# IFI30 (Gamma-interferon-inducible lysosomal thiol reductase) in Bos taurus

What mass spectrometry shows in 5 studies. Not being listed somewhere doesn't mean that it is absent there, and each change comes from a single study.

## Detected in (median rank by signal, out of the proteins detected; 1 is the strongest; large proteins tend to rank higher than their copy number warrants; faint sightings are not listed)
• corpus luteum; no. 540 of 1700 (1 study)
• liver; no. 480 of 720 (1 study)
• blastocyst; no. 1300 of 2300 (1 study)
• rumen epithelium; no. 1500 of 3000 (1 study)
• granulosa cells; no. 1800 of 4100 (1 study)

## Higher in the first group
• corpus luteum of German Fleckvieh dairy cows; estrous cycle day >18 vs day 13-17 (regression): 3.8x (n=8)